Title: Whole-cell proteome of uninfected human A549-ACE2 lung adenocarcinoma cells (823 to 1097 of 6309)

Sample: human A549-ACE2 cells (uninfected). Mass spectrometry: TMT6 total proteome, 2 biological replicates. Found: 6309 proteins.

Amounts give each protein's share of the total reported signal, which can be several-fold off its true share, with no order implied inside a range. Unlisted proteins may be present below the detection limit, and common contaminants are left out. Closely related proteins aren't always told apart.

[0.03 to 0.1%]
ASNS (Asparagine synthetase [glutamine-hydrolyzing]); ATP5PO (ATP synthase peripheral stalk subunit OSCP, mitochondrial); ATP6V1B2 (V-type proton ATPase subunit B, brain isoform); CHORDC1 (Cysteine and histidine-rich domain-containing protein 1); CIAPIN1 (Anamorsin); DDX3X (RNA helicase); DECR1 (2,4-dienoyl-CoA reductase [(3E)-enoyl-CoA-producing], mitochondrial); DHFR (Dihydrofolate reductase); DHX30 (ATP-dependent RNA helicase DHX30); DNAJA2 (DnaJ homolog subfamily A member 2); ECPAS (Proteasome adapter and scaffold protein ECM29); EEF1B2 (Elongation factor 1-beta); EIF2AK2 (Interferon-induced, double-stranded RNA-activated protein kinase); EIF3G (Eukaryotic translation initiation factor 3 subunit G); GSTO1 (Glutathione S-transferase omega-1); GSTP1 (Glutathione S-transferase P); HEATR1 (HEAT repeat-containing protein 1); HTATIP2 (Protein HTATIP2); KIF23 (Kinesin-like protein KIF23); MRE11 (Double-strand break repair protein MRE11).
MYLK (Myosin light chain kinase, smooth muscle); NAP1L4 (Nucleosome assembly protein 1-like 4); NUP153 (Nuclear pore complex protein Nup153); NUP160 (Nuclear pore complex protein Nup160); POLR2B (DNA-directed RNA polymerase subunit beta); PPID (Peptidyl-prolyl cis-trans isomerase D); PRMT5 (Protein arginine N-methyltransferase 5); PSMB5 (Proteasome subunit beta type-5); RAB14 (Ras-related protein Rab-14); RAB1A (Ras-related protein Rab-1A); RBM14 (RNA-binding protein 14); RNF40 (E3 ubiquitin-protein ligase BRE1B); RPL21 (Large ribosomal subunit protein eL21); STX5 (Syntaxin-5); TMOD3 (Tropomodulin-3); UMPS (Uridine 5'-monophosphate synthase).

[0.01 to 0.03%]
ABCC3 (ATP-binding cassette sub-family C member 3); ABCF2 (ATP-binding cassette sub-family F member 2); ACADM (Medium-chain specific acyl-CoA dehydrogenase, mitochondrial); ACOX1 (Peroxisomal acyl-coenzyme A oxidase 1); AFDN (Afadin); AIMP1 (Aminoacyl tRNA synthase complex-interacting multifunctional protein 1); AKR1C3 (Aldo-keto reductase family 1 member C3); ALDH16A1 (Aldehyde dehydrogenase family 16 member A1); ALDH1B1 (Aldehyde dehydrogenase X, mitochondrial); ANLN (Anillin); ANP32B (Acidic leucine-rich nuclear phosphoprotein 32 family member B); AP2A1 (AP-2 complex subunit alpha-1); AP2B1 (AP-2 complex subunit beta); APRT (Adenine phosphoribosyltransferase); AQR (RNA helicase aquarius); ARHGAP12 (ARHGAP12 protein); ATAD3A (ATPase family AAA domain-containing protein 3A); BIN1 (Myc box-dependent-interacting protein 1); BMS1 (Ribosome biogenesis protein BMS1 homolog); BPTF (Nucleosome-remodeling factor subunit BPTF); C11orf98 (Uncharacterized protein C11orf98); CCDC93 (Coiled-coil domain-containing protein 93); CDC27 (Cell division cycle 27, isoform CRA_c); CDC5L (Cell division cycle 5-like protein); CDH1 (Cadherin-1); CDV3 (Protein CDV3 homolog).
CEBPZ (CCAAT/enhancer-binding protein zeta); CLASP2 (CLIP-associating protein 2); CLPTM1 (Putative lipid scramblase CLPTM1); CLPX (ATP-dependent clpX-like chaperone, mitochondrial); CNOT3 (CCR4-NOT transcription complex subunit 3); COMT (Catechol O-methyltransferase); COPG2 (Coatomer subunit gamma-2); COPS2 (COP9 signalosome complex subunit 2); CORO1C (Coronin-1C); COX6C (Cytochrome c oxidase subunit 6C); CPSF1 (Cleavage and polyadenylation specificity factor subunit 1); CPSF6 (Cleavage and polyadenylation specificity factor subunit 6); CRAT (Carnitine O-acetyltransferase); CRNKL1 (Crooked neck-like protein 1); CRYZ (Quinone oxidoreductase); CSNK2A1 (Casein kinase II subunit alpha); CTPS1 (CTP synthase 1); CUL2 (Cullin-2); CYP24A1 (1,25-dihydroxyvitamin D(3) 24-hydroxylase, mitochondrial); DDX54 (ATP-dependent RNA helicase DDX54); DDX6 (Probable ATP-dependent RNA helicase DDX6); DHX36 (ATP-dependent DNA/RNA helicase DHX36); DLAT (Dihydrolipoyllysine-residue acetyltransferase component of pyruvate dehydrogenase complex, mitochondrial); DLST (Dihydrolipoyllysine-residue succinyltransferase component of 2-oxoglutarate dehydrogenase complex, mitochondrial); DNAJB11 (DnaJ homolog subfamily B member 11); DSTN (Destrin).
EHD1 (EH domain-containing protein 1); EIF3I (Eukaryotic translation initiation factor 3 subunit I); EIF5 (Eukaryotic translation initiation factor 5); EIF5A (Eukaryotic translation initiation factor 5A); EMC1 (ER membrane protein complex subunit 1); ENAH (Protein enabled homolog); EPHA2 (Ephrin type-A receptor 2); EPS8 (Epidermal growth factor receptor kinase substrate 8); EPS8L2 (Epidermal growth factor receptor kinase substrate 8-like protein 2); ERMP1 (Endoplasmic reticulum metallopeptidase 1); ESYT2 (Extended synaptotagmin-2); ETF1 (Eukaryotic peptide chain release factor subunit 1); FAF2 (FAS-associated factor 2); FAM120A (Constitutive coactivator of PPAR-gamma-like protein 1); FAM50A (Protein FAM50A); FARSA (Phenylalanine--tRNA ligase alpha subunit); FKBP15 (FK506-binding protein 15); GGCT (Gamma-glutamylcyclotransferase); GLOD4 (Glyoxalase domain-containing protein 4); GNL3 (Guanine nucleotide-binding protein-like 3); GOLM1 (Golgi membrane protein 1); GPS1 (COP9 signalosome complex subunit 1); GRIPAP1 (GRIP1-associated protein 1); H4C1 (Histone H4); HADH (Hydroxyacyl-coenzyme A dehydrogenase, mitochondrial); HELLS (Helicase, lymphoid-specific, isoform CRA_b).
HEXB (Beta-hexosaminidase subunit beta); HIBCH (3-hydroxyisobutyryl-CoA hydrolase, mitochondrial); HMGB1 (High mobility group protein B1); HMGCS1 (Hydroxymethylglutaryl-CoA synthase, cytoplasmic); HMOX1 (Heme oxygenase 1); HNRNPAB (Heterogeneous nuclear ribonucleoprotein A/B); HNRNPF (Heterogeneous nuclear ribonucleoprotein F); HNRNPH3 (Heterogeneous nuclear ribonucleoprotein H3); HSPB1 (Heat shock protein beta-1); IDH3B (Isocitrate dehydrogenase); IGF2BP3 (Insulin-like growth factor 2 mRNA-binding protein 3); ILF2 (Interleukin enhancer-binding factor 2); ITGB4 (Integrin beta-4); ITPR3 (Inositol 1,4,5-trisphosphate-gated calcium channel ITPR3); JUP (Junction plakoglobin); KDM3B (Lysine-specific demethylase 3B); KHDRBS1 (KH domain-containing, RNA-binding, signal transduction-associated protein 1); KHSRP (Far upstream element-binding protein 2); KIF21A (Kinesin-like protein KIF21A); KIF2A (Kinesin-like protein); KLC1 (Kinesin light chain); LAMC1 (Laminin subunit gamma-1); LBR (Delta(14)-sterol reductase LBR); LIG3 (DNA ligase 3); LIMCH1 (LIM and calponin homology domains-containing protein 1); LRBA (Lipopolysaccharide-responsive and beige-like anchor protein).
LSG1 (Large subunit GTPase 1 homolog); MAP7 (Ensconsin); MESD (LRP chaperone MESD); MISP (Mitotic interactor and substrate of PLK1); MPHOSPH10 (U3 small nucleolar ribonucleoprotein protein MPP10); MRPL3 (39S ribosomal protein L3, mitochondrial); MRPS15 (Small ribosomal subunit protein uS15m); MRPS31 (Small ribosomal subunit protein mS31); MRPS5 (Small ribosomal subunit protein uS5m); MRTO4 (mRNA turnover protein 4 homolog); MTCL1 (Microtubule cross-linking factor 1); NAP1L1 (Nucleosome assembly protein 1-like 1); NCBP1 (Nuclear cap-binding protein subunit 1); NDUFA10 (NADH dehydrogenase [ubiquinone] 1 alpha subcomplex subunit 10, mitochondrial); NDUFA9 (NADH dehydrogenase [ubiquinone] 1 alpha subcomplex subunit 9, mitochondrial); NLRP2 (NACHT, LRR and PYD domains-containing protein 2); NOP16 (Nucleolar protein 16); NPLOC4 (Nuclear protein localization protein 4 homolog); NRCAM (Neuronal cell adhesion molecule); NRDC (Nardilysin); NT5C3A (Cytosolic 5'-nucleotidase 3A); OGT (UDP-N-acetylglucosamine--peptide N-acetylglucosaminyltransferase 110 kDa subunit); OSBP (Oxysterol-binding protein 1); P4HA2 (Prolyl 4-hydroxylase subunit alpha-2); PACSIN2 (Protein kinase C and casein kinase substrate in neurons protein 2); PAF1 (RNA polymerase II-associated factor 1 homolog).
PALLD (Palladin); PARD3 (Partitioning defective 3 homolog); PCNP (PEST proteolytic signal-containing nuclear protein); PDHB (Pyruvate dehydrogenase E1 component subunit beta, mitochondrial); PDS5B (Sister chromatid cohesion protein PDS5 homolog B); PDXK (Pyridoxal kinase); PGM2 (Phosphopentomutase); PIR (Pirin); PLAA (Phospholipase A-2-activating protein); PLS1 (Plastin-1); PMM2 (Phosphomannomutase 2); PMPCA (Mitochondrial-processing peptidase subunit alpha); POLD3 (DNA polymerase delta subunit 3); PPA2 (Inorganic diphosphatase); PPFIA1 (Liprin-alpha-1); PRDX1 (Peroxiredoxin-1); PRPF31 (U4/U6 small nuclear ribonucleoprotein Prp31); PSMA2 (Proteasome subunit alpha type); PSMA6 (Proteasome subunit alpha type); PSMB6 (Proteasome subunit beta type-6); PTK2 (Focal adhesion kinase 1); PTPN1 (Tyrosine-protein phosphatase non-receptor type 1); PTPN11 (Tyrosine-protein phosphatase non-receptor type 11); PUM3 (Pumilio homolog 3); RAB7A (Ras-related protein Rab-7a); RAB8A (Ras-related protein Rab-8A).
RAI14 (Ankycorbin); RAP1GDS1 (Rap1 GTPase-GDP dissociation stimulator 1); RBM27 (RNA-binding protein 27); RBM39 (RNA-binding protein 39); RCN2 (Reticulocalbin-2); RFC2 (Replication factor C subunit 2); RPL10 (60S ribosomal protein L10); RPL18A (Large ribosomal subunit protein eL20); RPS21 (Small ribosomal subunit protein eS21); RRS1 (Ribosome biogenesis regulatory protein homolog); RTF1 (RNA polymerase-associated protein RTF1 homolog); RTN4 (Reticulon-4); RUFY1 (RUN and FYVE domain-containing protein 1); SAFB2 (Scaffold attachment factor B2); SAP18 (Histone deacetylase complex subunit SAP18); SBDS (Ribosome maturation protein SBDS); SCAF11 (Protein SCAF11); SCFD1 (Sec1 family domain-containing protein 1); SEC16A (Protein transport protein Sec16A); SEC22B (Vesicle-trafficking protein SEC22b); SH3GL1 (Endophilin-A2); SLC1A5 (Neutral amino acid transporter B(0)); SLC25A11 (Mitochondrial 2-oxoglutarate/malate carrier protein); SLC7A5 (Large neutral amino acids transporter small subunit 1); SLIRP (SRA stem-loop-interacting RNA-binding protein, mitochondrial); SMARCA1 (Probable global transcription activator SNF2L1).
SMARCA2 (SWI/SNF-related matrix-associated actin-dependent regulator of chromatin subfamily A member 2); SMU1 (WD40 repeat-containing protein SMU1); SNX1 (Sorting nexin-1); SNX2 (Sorting nexin-2); SPATS2L (SPATS2-like protein); SRC (Proto-oncogene tyrosine-protein kinase Src); SRPRB (Signal recognition particle receptor subunit beta); SRSF3 (Serine/arginine-rich splicing factor 3); SRSF6 (Serine/arginine-rich splicing factor 6); SRSF7 (Serine/arginine-rich splicing factor 7); STAT3 (Signal transducer and activator of transcription 3); STMN1 (Stathmin); STOML2 (Stomatin-like protein 2, mitochondrial); STT3A (Dolichyl-diphosphooligosaccharide--protein glycosyltransferase subunit STT3A); STT3B (Dolichyl-diphosphooligosaccharide--protein glycosyltransferase subunit STT3B); STUB1 (E3 ubiquitin-protein ligase CHIP); SUCLA2 (Succinate--CoA ligase); SUGP2 (SURP and G-patch domain-containing protein 2); TACC2 (Transforming acidic coiled-coil-containing protein 2); TAGLN2 (Transgelin-2); TBCE (Tubulin-specific chaperone E); TBRG4 (FAST kinase domain-containing protein 4); TCEA1 (Transcription elongation factor A protein 1); TES (Testin); THOP1 (Thimet oligopeptidase); TIMM44 (Mitochondrial import inner membrane translocase subunit TIM44).
TLN2 (Talin-2); TMEM43 (Transmembrane protein 43); TMTC3 (Protein O-mannosyl-transferase TMTC3); TNS3 (Tensin-3); TPT1 (Translationally-controlled tumor protein); TRIM25 (E3 ubiquitin/ISG15 ligase TRIM25); TRIP10 (Cdc42-interacting protein 4); TRMT1L (tRNA (guanine(27)-N(2))-dimethyltransferase); TRNT1 (CCA tRNA nucleotidyltransferase 1, mitochondrial); TSN (Component 3 of promoter of RISC); TSR1 (Pre-rRNA-processing protein TSR1 homolog); TST (Thiosulfate sulfurtransferase); TXLNA (Alpha-taxilin); TXLNG (Gamma-taxilin); U2SURP (U2 snRNP-associated SURP motif-containing protein); UBA6 (Ubiquitin-like modifier-activating enzyme 6); UBAP2L (Ubiquitin-associated protein 2-like); UBE2O ((E3-independent) E2 ubiquitin-conjugating enzyme); UNC45A (Protein unc-45 homolog A); UQCRC1 (Cytochrome b-c1 complex subunit 1, mitochondrial); USP10 (Ubiquitin carboxyl-terminal hydrolase 10); USP8 (Ubiquitin carboxyl-terminal hydrolase 8); UTP14A (U3 small nucleolar RNA-associated protein 14 homolog A); VASP (Vasodilator-stimulated phosphoprotein); VAT1 (Synaptic vesicle membrane protein VAT-1 homolog); VIL1 (Villin-1).
WASHC4 (WASH complex subunit 4); WBP11 (WW domain-binding protein 11); WDR33 (pre-mRNA 3' end processing protein WDR33); YME1L1 (ATP-dependent zinc metalloprotease YME1L1); ZNF326 (DBIRD complex subunit ZNF326).